== irg-5, Infection Response protein, Caenorhabditis elegans [O02357] ==

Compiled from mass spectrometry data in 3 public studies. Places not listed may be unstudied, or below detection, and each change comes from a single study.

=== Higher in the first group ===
UV-B (60 mJ/cm2, 6 h) vs mock treatment, in whole L1 larvae of Caenorhabditis elegans (wild type N2): 1500-fold (n=5)
UV-B (60 mJ/cm2, 6 h) vs mock treatment, in whole L1 larvae of Caenorhabditis elegans lin-52(n771) mutants: 350-fold (n=5)
day 5 vs day 1 of adulthood, wild type, in whole adult C. elegans worms: 5.6-fold (n=4)
day 15 vs day 1 of adulthood, wild type, in whole adult C. elegans worms: 7.6-fold (n=4)
vhl-1(ok161) mutant vs wild type, in young adult Caenorhabditis elegans worms: 15-fold (n=3)

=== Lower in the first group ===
lin-52(n771) mutant vs wild type, both UV-B irradiated (60 mJ/cm2, 6 h), in whole L1 larvae of Caenorhabditis elegans: 2.6-fold (n=5)
daf-2(e1370) vs wild type, both at day 15 of adulthood, in whole adult C. elegans worms: quantified only in WT day 15 (n=4)